## Ppdpf (Pancreatic progenitor cell differentiation and proliferation factor), Rattus norvegicus

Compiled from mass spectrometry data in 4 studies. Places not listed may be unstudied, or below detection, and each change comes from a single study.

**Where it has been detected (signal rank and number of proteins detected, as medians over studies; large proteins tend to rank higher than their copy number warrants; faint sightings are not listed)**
- submandibular gland [#2300 of 4700 (1 study)]
- hippocampus [#3600 of 6400 (2 studies, 2800 to 4400)]
- spinal cord [#4700 of 7100 (1 study)]